**Zymomonas mobilis ZMO0506 (Class I peptide chain release factor)**

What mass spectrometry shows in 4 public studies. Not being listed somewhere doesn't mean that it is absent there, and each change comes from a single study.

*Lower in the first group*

- oxygen exposure for 120 min vs anaerobic time zero [Zymomonas mobilis ZM4 cultures in minimal glucose medium]: 1.6x (n=3)
- cellobiose-adapted growth vs glucose growth [cell pellets of Zymomonas mobilis ZM4 expressing Caulobacter crescentus glycosyl hydrolase GH3]: 2.8x (n=3)
- sucrose-adapted growth vs glucose growth [cell pellets of Zymomonas mobilis ZM4 expressing Caulobacter crescentus glycosyl hydrolase GH3]: 1.7x (n=3)
- aerobic vs anaerobic growth, rich medium, growth phase [Zymomonas mobilis ZM4 cells grown in rich medium with glucose]: 1.7x (n=3)
- aerobic vs anaerobic growth, rich medium, stationary phase [Zymomonas mobilis ZM4 cells grown in rich medium with glucose]: quantified only in RMG anaerobic stationary (n=3)
- ammonium-limited shift to N2 fixation (2 h) vs ammonium-replete control at 2 h [anaerobic minimal-medium cultures of Zymomonas mobilis ZM4 grown on glucose]: 2.3x (n=2)
- 6 h vs first sample during ammonium-limited shift to N2 fixation [anaerobic minimal-medium cultures of Zymomonas mobilis ZM4 grown on glucose]: 4.7x (n=3)